# Uncharacterized protein (CELE_ZK1127.6), Caenorhabditis elegans [Q23398]

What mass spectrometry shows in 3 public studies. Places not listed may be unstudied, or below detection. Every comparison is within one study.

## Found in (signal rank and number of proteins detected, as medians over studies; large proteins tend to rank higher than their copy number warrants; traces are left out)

* whole body	rank 2600 of 4900 (2 studies, 2500 to 2700)
* whole organism	rank 2500 of 3800 (1 study)

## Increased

* whole adult C. elegans worms | day 5 vs day 1 of adulthood, wild type | 1.6× (n=4)